**Napepld – N-acyl-phosphatidylethanolamine-hydrolyzing phospholipase D in Rattus norvegicus**

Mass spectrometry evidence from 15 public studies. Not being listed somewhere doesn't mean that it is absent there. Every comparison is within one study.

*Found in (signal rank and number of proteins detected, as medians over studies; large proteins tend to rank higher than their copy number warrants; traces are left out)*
- left atrium  rank 2200 of 5600 (1 study)
- heart  rank 2400 of 6500 (2 studies, 2400 to 2500)
- frontal cortex  rank 2500 of 6700 (1 study)
- right atrium  rank 2400 of 5700 (1 study)
- nucleus accumbens  rank 2200 of 4600 (1 study)
- left ventricle  rank 2700 of 5400 (1 study)
- right ventricle  rank 2800 of 5300 (1 study)
- spinal cord  rank 3100 of 6200 (3 studies, 2600 to 4700)
- lateral septum  rank 2500 of 3800 (1 study)
- hippocampus  rank 3800 of 6800 (4 studies, 1800 to 4300)

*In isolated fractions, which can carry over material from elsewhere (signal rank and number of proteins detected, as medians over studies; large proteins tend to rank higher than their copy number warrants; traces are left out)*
- brain, synaptic vesicles  rank 450 of 3200 (1 study)

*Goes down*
- Tbx18 transduction vs GFP transduction — neonatal rat ventricular myocytes in culture — 1.3x (n=5)

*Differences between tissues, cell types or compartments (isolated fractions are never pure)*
- synaptic vesicle fraction vs synaptosome fraction — Rattus norvegicus brain — 27x higher (n=3)
- left atrium vs left ventricle — heart tissue of rats — 1.5x higher (n=3)